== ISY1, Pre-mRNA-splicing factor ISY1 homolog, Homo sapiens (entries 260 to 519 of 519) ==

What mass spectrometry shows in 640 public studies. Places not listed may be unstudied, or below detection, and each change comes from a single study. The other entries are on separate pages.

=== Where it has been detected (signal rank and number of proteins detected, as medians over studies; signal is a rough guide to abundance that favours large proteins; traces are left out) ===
* MelJuSo cells  #3200 of 6700 (1 study)
* BT-549 cells  #3400 of 7200 (2 studies, 2300 to 4500)
* GP2d cells  #3100 of 6200 (1 study)
* LS1034 cells  #3500 of 7900 (1 study)
* RS4;11 cells  #3100 of 5800 (1 study)
* MOLT-16 cells  #2300 of 3400 (1 study)
* skin tumor  #3200 of 6500 (1 study)
* pheochromocytoma cells  #2400 of 3600 (1 study)
* H9 embryonic stem cells  #2700 of 4600 (1 study)
* HPAC cells  #3100 of 6100 (1 study)
* THP-1 macrophages  #3000 of 5500 (4 studies, 2600 to 4700)
* naive T cells  #3000 of 5400 (1 study)
* renal proximal tubular epithelial cells (Homo sapiens with BK polyomavirus)  #3500 of 7500 (1 study)
* pluripotent stem cells  #3000 of 5600 (1 study)
* H4 cells  #2900 of 5100 (1 study)
* Ramos cells  #3000 of 5500 (4 studies, 2700 to 4100)
* H441 cells  #3600 of 7700 (2 studies, 3300 to 3900)
* pericytes  #3300 of 6500 (1 study)
* astrocytes  #3000 of 5600 (1 study)
* THP-1 cells (Homo sapiens with Semliki Forest virus)  #2900 of 4900 (1 study)
* renal proximal tubular epithelial cells  #3500 of 7500 (1 study)
* LOUCY cells  #2500 of 3600 (1 study)
* CD4+ CAR-T cells  #2900 of 5100 (1 study)
* PNT1A cells  #3000 of 5300 (1 study)
* Hs 578T cells  #3100 of 5600 (2 studies, 2400 to 3700)
* 143B cells  #2800 of 4500 (1 study)
* CD4+CCR6+ T cells  #2900 of 5000 (1 study)
* iPSC-derived cardiac cells  #3400 of 6800 (1 study)
* urothelial cells (Homo sapiens with BK polyomavirus)  #3600 of 7500 (1 study)
* SCC13 cells  #2700 of 4400 (1 study)
* peripheral blood leukocytes  #2600 of 4100 (1 study)
* HepG2 cells  #3200 of 6200 (17 studies, middle half 2500 to 3500)
* choroid plexus organoids  #3300 of 6300 (1 study)
* colorectal adenoma  #3300 of 6300 (2 studies, 3200 to 3300)
* DKFZ-BT66 cells  #3100 of 5700 (1 study)
* monocyte-derived macrophages  #3200 of 5900 (3 studies, 2400 to 3800)
* RH36 cells  #2700 of 4300 (1 study)
* RPE1 cells  #3000 of 5100 (2 studies, 2800 to 3100)
* Caco-2 cells (Homo sapiens with Severe acute respiratory syndrome coronavirus 2)  #3000 of 5200 (3 studies, 2000 to 3100)
* LM2 cells  #3600 of 7400 (1 study)
* A549-ACE2 cells (Homo sapiens with Severe acute respiratory syndrome-related coronavirus)  #3200 of 5700 (1 study)
* lentoid bodies  #3900 of 8700 (1 study)
* RPMI-8226 cells  #3300 of 6200 (2 studies, 2700 to 3900)
* medulloblastoma  #3700 of 7700 (2 studies, 3300 to 4000)
* metastatic pancreatic ductal adenocarcinoma tumor  #3500 of 7000 (1 study)
* A1847 cells  #2800 of 4400 (1 study)
* CD8+ CAR-T cells  #3400 of 6400 (1 study)
* patient-derived glioblastoma cells  #2700 of 4100 (1 study)
* lung  #4000 of 8800 (1 study)
* DU145 cells  #3400 of 6200 (2 studies, 3300 to 3400)
* DKFZ-BT40 cells  #3200 of 5600 (1 study)
* WaGa cells (Homo sapiens with Merkel cell polyomavirus)  #2800 of 4200 (1 study)
* monocytes  #2700 of 3900 (1 study)
* MKL-1 cells (Homo sapiens with Merkel cell polyomavirus)  #2700 of 3900 (1 study)
* NCI-H292 cells  #3300 of 6000 (1 study)
* HFF-1 cells  #3700 of 7200 (2 studies, 3600 to 3700)
* KURAMOCHI cells  #3100 of 5100 (1 study)
* HLE-B3 cells  #2900 of 4600 (1 study)
* synovial membrane  #3600 of 7000 (1 study)
* HBEC3-KT cells  #3000 of 4600 (1 study)
* urothelial cells  #3800 of 7500 (1 study)
* SW1990 cells  #3700 of 7000 (1 study)
* CD34+ bone marrow cells  #2800 of 4100 (1 study)
* A549-ACE2 cells  #3300 of 5700 (3 studies, 1700 to 3500)
* breast  #3400 of 5900 (1 study)
* colon organoids  #3800 of 7500 (1 study)
* melanoma cells  #3800 of 7400 (1 study)
* EGI-1 cells  #3400 of 5800 (1 study)
* medulloblastoma tumor  #4100 of 8300 (1 study)
* aortic endothelial cells  #4200 of 8600 (1 study)
* QBI-293 cells  #3800 of 7000 (1 study)
* pancreatic neuroendocrine neoplasm  #3800 of 7000 (1 study)
* valve interstitial cells  #4000 of 7600 (1 study)
* lung microvascular endothelial cells  #3100 of 4600 (1 study)
* liver sinusoidal endothelial cells  #3800 of 6800 (1 study)
* LNCaP cells  #3700 of 6400 (4 studies, 3300 to 3900)
* T2 cells  #3100 of 4700 (1 study)
* GSC456 glioblastoma stem cells  #3800 of 7000 (1 study)
* liver  #3800 of 7000 (3 studies, 1700 to 5300)
* NT2-D1 cells  #3200 of 5000 (1 study)
* VCaP cells  #3900 of 7100 (1 study)
* T47D cells  #3700 of 6400 (2 studies, 3100 to 4300)
* BJ-5ta cells  #3700 of 6400 (1 study)
* HFF-1 cells (Homo sapiens with Human betaherpesvirus 5)  #3300 of 5100 (1 study)
* right atrium  #3400 of 5300 (1 study)
* Ewing sarcoma cells  #4000 of 7300 (1 study)
* cerebral organoids  #4000 of 7200 (4 studies, 3500 to 4500)
* dermal microvascular endothelial cells  #3800 of 6700 (2 studies, 3600 to 4100)
* A549 cells (Homo sapiens with Influenza A virus)  #3900 of 7100 (2 studies, 3800 to 4100)
* HEL cells  #3500 of 5500 (1 study)
* pleura  #3500 of 5500 (1 study)
* cancer-associated fibroblasts  #3800 of 6700 (2 studies, 3500 to 4200)
* pancreas  #3700 of 6200 (1 study)
* iPSC-derived dopaminergic neurons  #4400 of 8800 (1 study)
* IMR-90 cells  #4100 of 7500 (1 study)
* cardiac organoids  #3900 of 6600 (1 study)
* umbilical vein endothelial cells  #3600 of 5600 (2 studies, 3400 to 3800)
* lung endothelial cells  #4400 of 8500 (1 study)
* GAMG cells  #4000 of 7000 (2 studies, 3500 to 4500)
* ovarian tumor  #4000 of 6800 (2 studies, 3700 to 4200)
* NCI-H660 cells  #4700 of 9500 (1 study)
* aortic smooth muscle cells  #3500 of 5300 (1 study)
* trophectoderm-like cells  #4500 of 8600 (1 study)
* HFFF2 cells  #4000 of 6700 (1 study)
* colorectal tumor  #4900 of 10000 (1 study)
* cortical organoids  #3600 of 5500 (2 studies, 3300 to 3900)
* breast tumor  #3700 of 5800 (2 studies, 3100 to 4400)
* iPSC-derived midbrain progenitor cells  #4000 of 6700 (1 study)
* kidney endothelial cells  #4500 of 8500 (1 study)
* LM3 cells  #3600 of 5300 (1 study)
* iPSC-derived astrocytes (Homo sapiens with JC polyomavirus)  #4300 of 7600 (1 study)
* brain endothelial cells  #4500 of 8500 (1 study)
* blastocyst  #3800 of 5800 (1 study)
* liver metastasis  #4200 of 7000 (1 study)
* cardiac endothelial cells  #4600 of 8400 (1 study)
* endothelial colony forming cells  #4600 of 8300 (1 study)
* glioblastoma cells  #4300 of 7200 (3 studies, 3100 to 5100)
* cholangiocytes  #4400 of 7500 (1 study)
* AsPC-1 cells  #4200 of 6700 (1 study)
* liver endothelial cells  #4700 of 8400 (1 study)
* low-grade serous ovarian carcinoma cell lines  #3800 of 5500 (1 study)
* U251 cells  #4200 of 6600 (2 studies, 3700 to 4800)
* neural stem cells  #4800 of 8400 (2 studies, 3300 to 6200)
* kidney tubular epithelial cells  #5000 of 9200 (1 study)
* induced neurons  #4600 of 7600 (3 studies, 3600 to 5500)
* vertebra  #4000 of 5700 (1 study)
* brain  #4200 of 6300 (1 study)
* iPSC-derived retinal pigment epithelium  #4600 of 7600 (1 study)
* retinal pigment epithelium  #4500 of 7100 (1 study)
* U-87 MG cells  #4800 of 7900 (2 studies, 4100 to 5400)
* kidney tubulointerstitium  #4500 of 6800 (1 study)
* exocrine pancreas  #4500 of 6700 (1 study)
* pancreatic islets  #4600 of 6900 (1 study)
* microglia  #4700 of 7200 (1 study)
* blood outgrowth endothelial cells  #5000 of 8300 (1 study)
* articular chondrocytes  #4700 of 7200 (1 study)
* THP-1 macrophages (Homo sapiens with Vaccinia virus)  #4900 of 7200 (1 study)
* KM12C cells  #4700 of 6800 (1 study)
* skin organoid epidermis  #4800 of 7100 (1 study)
* iPSC-derived macrophages  #5600 of 9100 (1 study)
* head and neck squamous cell carcinoma tumor  #5700 of 9200 (1 study)
* D283 Med cells  #6200 of 9600 (1 study)

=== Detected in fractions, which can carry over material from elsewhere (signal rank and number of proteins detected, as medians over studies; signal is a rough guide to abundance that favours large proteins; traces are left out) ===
* HEK293F cells, nucleus  #590 of 5100 (1 study)
* SW480 cells, culture medium  #730 of 5100 (1 study)
* MDA-MB-231 cells, nucleus  #830 of 4600 (1 study)
* HEK293 cells, chromatin  #900 of 4500 (1 study)
* foreskin fibroblasts, nucleus  #1000 of 4500 (1 study)
* HEK293T cells, microsomes  #1200 of 6400 (1 study)
* K562 cells, NP-40-soluble fraction  #1500 of 5400 (1 study)
* IMR-90 cells, insoluble fraction  #2000 of 7300 (1 study)

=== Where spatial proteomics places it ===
* nucleus  U2OS cells, Flp-In 293 cells, HEK293 cells, CFBE41o- cells

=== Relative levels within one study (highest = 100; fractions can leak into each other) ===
* autonomic ganglia cancer cell lines 100, endometrium cancer cell lines 89, esophagus cancer cell lines 84, bone cancer cell lines 83, down to thyroid cancer cells 39
* RKO cells 100, HT-29 cells 91, induced pluripotent stem cells 52
* NB4 cells 100, THP-1 cells 100, SIG-M5 cells 97, MM1 cells 95, down to HL-60 cells 42
* KYSE-270 cells 100, SU.86.86 cells 66, TT cells 51, COR-L24 cells 48
* Hep3B cells 100, PH5CH hepatocytes 97, SNU-387 cells 72, HuH-1 cells 68, down to PLC/PRF/5 cells 21
* Panc 10.05 cells 100, MIA PaCa-2 cells 74, PANC-1 cells 71, HPAC cells 69, down to AsPC-1 cells 37
* Hep3B cells 100, PH5CH cells 96, PH5CM-LTb1 cells 82, PH5CH-LTm cells 79, down to PLC/PRF/5 cells 21
* NIH:OVCAR-3 cells 100, IGROV1 cells 98, OVSAHO cells 91, ES-2 cells 87, down to KURAMOCHI cells 40
* fractions of neural stem cells: nucleus 100, whole 26, cytosol 22
* fractions of HEK293T cells: microsomes 100, REEP5-positive ER membrane vesicles 47, whole 43
* fractions of HEK293T cells: microsomes 100, SEC61b-positive ER membrane vesicles 63, whole 46

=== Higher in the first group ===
* PeS-9 (4 µM, 48 h) vs DMSO vehicle [human 22Rv1 prostate cancer cells]: 1.6x (n=3)
* NS1 G184R vs NS1 G184 virus (F103/M106 background) [human A549 cells]: 1.6x (n=6)
* NS1 G184R vs NS1 G184 virus (dsRNA-binding mutant, F103/M106 background) [human A549 cells]: 1.6x (n=6)
* ulcerative colitis affected area vs non-affected area [ascending colon biopsies from pediatric patients]: 5.2x (n=9)
* SARS-CoV-2 infection vs mock [primary human brain astrocytes cultured from healthy cortical tissue]: 1.3x (n=3)
* HIV-1 and SARS-CoV-2 co-infection vs mock [primary human brain astrocytes cultured from healthy cortical tissue]: 1.6x (n=3)
* 40 µM berberine vs DMSO control [human HCT116 colon cancer cells]: quantified only in 40 µM berberine (n=3, technical repeats)
* MRPS31 knockout vs wild type [human HEK293 cells]: 1.8x (n=4)
* HCMV infection (72 h) vs mock, in wild-type cells [human HFF-1 foreskin fibroblasts]: 1.6x (n=4)
* HCMV infection (72 h) vs mock, in ZAP knockout cells [human HFF-1 foreskin fibroblasts]: 1.7x (n=4)
* PSTK knockout vs wild type [human HT-1080 cells]: 1.7x (n=5)
* induced hepatocytes vs iPSCs, both control [induced hepatocytes differentiated from human iPSCs in culture vs human induced pluripotent stem cells]: 1.6x (n=5)
* day 7 of differentiation vs day 0 iPSCs [human Ff-I01 iPSCs differentiated into hepatocyte-like cells in 2D culture]: 2x (n=3)
* day 9 of differentiation vs day 0 iPSCs [human Ff-I01 iPSCs differentiated into hepatocyte-like cells in 2D culture]: 1.6x (n=3)
* chronic BRAF-inhibitor resistant vs parental, both DMSO-treated [human K029A melanoma cells]: 1.3x (n=3)
* lung tumor vs normal tumor-adjacent tissue [lung tissue of non-small cell lung cancer patients]: 1.5x (n=25)
* large cell neuroendocrine carcinoma vs adenocarcinoma [early-stage non-small cell lung cancer tumours]: 1.3x (n=10)
* MDA-MB-231 triple-negative breast cancer cells vs non-tumorigenic MCF-10A cells [human MDA-MB-231 breast cancer cells vs human MCF-10A breast epithelial cells]: 1.6x (n=9)
* CAF-induced MDSC vs immature dendritic cells [monocyte-derived myeloid cells from healthy human blood donors]: quantified only in CAF-induced MDSC (n=3)

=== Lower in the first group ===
* 6 Gy irradiation (48 h) vs untreated, in PBRM1 knockout cells [human 1BR3-hTERT immortalized fibroblasts]: 1.4x (n=2)
* novel reassortant OROV infection vs mock [brain organoids derived from human induced pluripotent stem cells]: 1.6x (n=3)
* day 43 vs day 0 of differentiation [human cerebral organoids derived from stem cells]: 1.4x (n=4)
* day 70 vs day 0 of differentiation [human cerebral organoids derived from stem cells]: 2.1x (n=4)
* day 120 vs day 0 of differentiation [human cerebral organoids derived from stem cells]: 2.3x (n=4)
* cortical organoids (IDMA medium) vs undifferentiated iPSCs [10-week cortical organoids differentiated from human induced pluripotent stem cells vs human induced pluripotent stem cells (UCLiOO017-A-1 line)]: 2.1x (n=3)
* 14 days of differentiation (PBS) vs undifferentiated [human neural stem cells differentiated in culture for 14 days vs human neural stem cells in culture]: 2.1x (n=3)
* HSV-1 infection 72 h vs 0 h [human gingival fibroblasts cultured in vitro]: 1.6x (n=3)
* sodium butyrate (0.5 mM, 5 days) vs undifferentiated [human HL-60 clone 15 cells]: 2x (n=4)
* sodium butyrate plus IL-5 (5 days) vs undifferentiated [human HL-60 clone 15 cells]: 1.8x (n=4)
* day 7 vs day 0 of differentiation [human imBMEP-A immortalized bone marrow erythroid progenitor cells]: 2.7x (n=8)
* replicative senescent vs proliferative, both ATP-supplemented [NP-40-soluble fraction of human IMR90 lung fibroblasts]: 1.8x (n=4)
* Inflachromene (5 days) vs untreated [proliferative early-passage human IMR90 lung fibroblasts]: 1.8x (n=3)
* Ngn2-induced neurons (18 days) vs hiPSCs [human hiPSC-derived Ngn2-induced neurons vs human hiPSCs]: 2.1x (n=2)
* day 7 of neuronal induction vs undifferentiated iPSCs [human iPSC-derived cells carrying doxycycline-inducible NGN2, cultured feeder-free]: 1.9x (n=3)
* day 14 of neuronal induction vs undifferentiated iPSCs [human iPSC-derived cells carrying doxycycline-inducible NGN2, cultured feeder-free]: 1.9x (n=3)
* day 60 vs day 5 of maturation, cTnC D65A mutant [human iPSC-derived cardiomyocytes]: 3.7x (n=3)
* day 14 of neuronal differentiation vs undifferentiated iPSCs [human KOLF2.1J iPSCs differentiated into neurons in culture]: 1.8x (n=5)
* day 28 of neuronal differentiation vs undifferentiated iPSCs [human KOLF2.1J iPSCs differentiated into neurons in culture]: 2.1x (n=5)
* day 21 of differentiation vs day 0 iPSCs [human Ff-I01 iPSCs differentiated into hepatocyte-like cells in 2D culture]: 1.6x (n=3)
* heat shock (0 h recovery) vs mock shock [NP-40-soluble proteins of human K562 cells]: 1.4x (n=3)
* MYLIP knockdown vs non-targeting control [lysosomes isolated by Lyso-IP from human K562 CRISPRi cells (total lysosomal extract)]: 1.3x (n=3)
* ATP6V1E1 knockdown vs non-targeting control [lysosomes isolated by Lyso-IP from human K562 CRISPRi cells (total lysosomal extract)]: 2.1x (n=3)
* 10 nM R1881 vs ethanol vehicle [human LNCaP cells grown in charcoal-stripped serum medium]: 1.6x (n=3)
* day 15 of differentiation vs day 0, wild type [human LUHMES cells differentiated towards neurons in culture]: 3.1x (n=3)
* palbociclib (7 days) vs DMSO, in serum-containing medium [human MDA-MB-231 breast cancer cells]: 2.2x (n=2)
* palbociclib (7 days) vs DMSO, serum-free medium for the last 24 h [human MDA-MB-231 breast cancer cells]: 2x (n=3)
* PC3 prostate cancer cells vs benign RWPE-1 cells, both in MEM [human PC3 prostate cancer cells vs human RWPE-1 benign prostate epithelial cells]: 2.1x (n=3)
* day 3 vs day 0 of neuronal induction, 2D culture [human ReNcell neural stem cells differentiated into neurons]: 1.6x (n=2)
* day 8 vs day 0 of neuronal induction, 2D culture [human ReNcell neural stem cells differentiated into neurons]: 1.8x (n=2)
* day 18 vs day 0 of neuronal induction, 2D culture [human ReNcell neural stem cells differentiated into neurons]: 2.1x (n=2)
* day 18 vs day 0 of neuronal induction, 3D culture [human ReNcell neural stem cells differentiated into neurons]: 1.4x (n=2)
* palbociclib 6 days vs 2 days [human RPE1 cells arrested in G1 with palbociclib]: 1.5x (n=3)
* palbociclib alone (enlarged) vs palbociclib plus Torin1 for 6 days [human RPE1 cells arrested in G1 with palbociclib]: 1.5x (n=3)
* enlarged cells vs contact-inhibited cells, both in palbociclib for 6 days [human RPE1 cells arrested in G1 with palbociclib]: 1.5x (n=3)
* 10 µM TBBPA vs DMSO (8 days) [in vitro differentiated human SGBS adipocytes]: 1.5x (n=4)
* retinoic acid (7 days) vs vehicle [human SH-SY5Y neuroblastoma cells]: quantified only in vehicle 7 d (n=3)
* differentiation for 10 days vs undifferentiated, wild type [human SH-SY5Y neuroblastoma cells]: 1.8x (n=3)
* PMA-differentiated M0 macrophages vs undifferentiated THP-1 monocytes [PMA-differentiated human THP-1 macrophages vs human THP-1 cells]: 1.6x (n=3)
* aging vs control [human WI-38 fibroblast cells]: 1.7x

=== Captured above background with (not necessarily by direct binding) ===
* BirA*-TLK2 pull-down vs BirA* alone [streptavidin pull-downs of biotinylated proteins from human AD-293 cells transiently expressing BirA* fusions, grown with biotin]: 3.3x (n=9)
* DHX15 pull-down vs control IgG [immunoprecipitates from cultured human cells carrying a control Renilla sgRNA]: 3.9x (n=3)
* biotin labeling vs no biotin, both after bafilomycin A1 pretreatment [streptavidin pull-downs from human cells expressing miniTurbo-OPTN-GFP]: 11x (n=4)
* tLT330-BirA*Flag pull-down vs BirA*Flag alone [streptavidin pull-downs from human HEK293 cells]: 3.4x (n=3)
* HA-miniTurboID-DPP9 S730A pull-down vs cells without bait, both with thapsigargin [streptavidin pull-downs of biotinylated proteins from human HEK293 DPP9 knockout Flp-In T-REx cells]: quantified only in mTB-DPP9 S730A bait (n=2)
* VPS72 antibody IP vs GFP antibody IP [native mononucleosome chromatin immunoprecipitates from human HEK293T cells]: 4.8x (n=2)
* GFP-SNRPD2 pull-down vs GFP alone [anti-GFP pull-downs from human Hs578T breast cancer cells expressing GFP-tagged bait vs anti-GFP pull-downs from human Hs578T breast cancer cells expressing GFP]: 6.4x (n=4)
* probe BG137 pull-down vs control beads [streptavidin bead pull-downs from lysate of human INA-6 myeloma cells]: quantified only in probe BG137 (n=3)
* anti-DCAF1 pull-down vs IgG pull-down, VPR08 (300)-treated cells [immunoprecipitates from human JJN3 myeloma cells]: 2.6x (n=3)
* SRSF7-GFP pull-down vs GFP alone, both with DMSO-free untreated cells [anti-GFP pull-downs from human MDA-MB-231 cells expressing SRSF7-GFP vs anti-GFP pull-downs from human MDA-MB-231 cells expressing GFP]: quantified only in SRSF7-GFP DMSO (n=4)
* IRF9-TurboID vs TurboID-GFP, both with IFN-α2 for 20 min [streptavidin pull-downs of biotinylated proteins from human MRC-5/hTERT lung fibroblasts expressing TurboID fusions]: quantified only in IRF9 20 min (n=3)
* CXXC1 pull-down vs IgG control [anti-IgG, anti-CXXC1 and anti-SETD1 immunoprecipitations from human multiple myeloma cells]: 4.3x (n=4)
* vA-202 lncRNA pull-down vs beads-only control [streptavidin bead pull-downs from human ovarian cancer epithelial cell lysate]: quantified only in vA-202 RNA (n=3)
* poly(I:C) vs poly(C) [nucleic acid affinity pull-downs from lysates of human THP-1 cells]: 23x (n=4)
* HA-RPB3 pull-down vs untagged control pull-down [anti-HA pull-downs of the chromatin fraction from human U2OS SPT6-AID cells]: 2.5x (n=3)
* MCL1 pull-down vs control IgG, in control siRNA cells [immunoprecipitates from human U2OS cells]: 3.1x (n=3)
* MCL1 pull-down vs control IgG, in HUWE1 siRNA cells [immunoprecipitates from human U2OS cells]: 4.4x (n=3)

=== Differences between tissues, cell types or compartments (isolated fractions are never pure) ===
* cancer-associated fibroblasts vs cancer cell lines [Homo sapiens]: 2.1x lower (n=3)
* nucleus vs cytosol, resting cells [Homo sapiens CD4+ T cells]: 7.2x higher (n=3)
* nucleus vs cytoplasm in mock-infected cells [Homo sapiens cultured cells]: 43x higher (n=4)
* nuclear vs cytoplasmic fraction, mock-infected [Homo sapiens foreskin fibroblasts]: 17x higher (n=3)
* nuclear fraction vs cytoplasmic fraction [Homo sapiens HEK293F cells]: 9.9x higher (n=4)
* microsomes vs cell lysate [human HEK293T cells expressing cleavable epitope-tagged REEP5]: 2.2x higher (n=3)
* microsomes vs cell lysate [human HEK293T cells expressing cleavable epitope-tagged SEC61b]: 2x higher (n=3)
* HepG2 cells vs PH5CH hepatocytes [Homo sapiens]: 2.3x lower (n=3)
* HT-29 cells vs iPSCs [Homo sapiens]: 1.7x higher (n=3)
* KURAMOCHI vs OVSAHO cells [Homo sapiens]: 2x lower (n=6)
* KURAMOCHI vs NIHOVCAR3 cells [Homo sapiens]: 2.2x lower (n=6)
* KURAMOCHI vs CAOV3 cells [Homo sapiens]: 1.5x lower (n=6)
* CD44-negative GLAST-negative oligodendrocyte-like cells vs CD44-positive GLAST-positive astrocyte-like cells [sorted cells of the IDH1-mutant astrocytoma-derived line LGG275 after growth factor withdrawal]: 1.9x higher (n=3)
* nucleus vs whole cell input [human neural stem cells]: 3.8x higher (n=4)
* nucleus vs cytosol [human neural stem cells]: 4.4x higher (n=4)
* PC3 vs 22RV1 cells, both vehicle controls in full medium [Homo sapiens]: 2x lower (n=2)
* RKO cells vs iPSCs [Homo sapiens]: 1.9x higher (n=3)

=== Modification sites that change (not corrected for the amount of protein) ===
* S222 phosphorylation (Q9ULR0): ionizing irradiation vs untreated, urea lysis [human U2OS osteosarcoma cells]: 1.9x lower (n=3)
* S235 phosphorylation (Q9ULR0): vvDD-IL2 vaccinia virus infection vs mock [human PANC-1 pancreatic carcinoma cells]: 2x higher (n=4)
* S235 phosphorylation (Q9ULR0): USP7 inhibitor (2 h) vs untreated [human retinal pigment epithelial cells]: 1.6x higher (n=3)
* S235 phosphorylation (Q9ULR0): okadaic acid vs untreated [human retinal pigment epithelial cells]: 1.7x higher (n=3)
* S235 phosphorylation (Q9ULR0): 4 days vs 0 min of differentiation [human pluripotent stem cells differentiating into cerebral organoids]: 1.5x higher (n=4)